Pleurotus ostreatus DNA helicase (PLEOSDRAFT_153272)

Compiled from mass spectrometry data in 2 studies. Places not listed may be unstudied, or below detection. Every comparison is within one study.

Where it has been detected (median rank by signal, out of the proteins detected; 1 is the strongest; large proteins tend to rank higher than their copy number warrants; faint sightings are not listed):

cultured cells | rank 2400 of 3900 (1 study)

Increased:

Pleurotus ostreatus mycelium grown in submerged culture | xylose only vs glucose only as carbon source | 1.6-fold (n=2)
Pleurotus ostreatus mycelium grown in submerged culture | 30% glucose/70% xylose vs glucose only as carbon source | 1.5-fold (n=2)